# NHP2 – Ribonucloprotein in Equus caballus

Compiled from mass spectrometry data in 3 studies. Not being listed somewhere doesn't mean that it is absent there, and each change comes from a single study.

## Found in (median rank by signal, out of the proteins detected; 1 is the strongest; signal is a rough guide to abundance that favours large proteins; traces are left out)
articular cartilage: rank 1000 of 3000 (1 study)
superficial digital flexor tendon: rank 1800 of 4600 (1 study)
common digital extensor tendon: rank 1700 of 3800 (1 study)
deep digital flexor tendon: rank 1800 of 3900 (1 study)
myofibroblasts: rank 2100 of 3200 (1 study)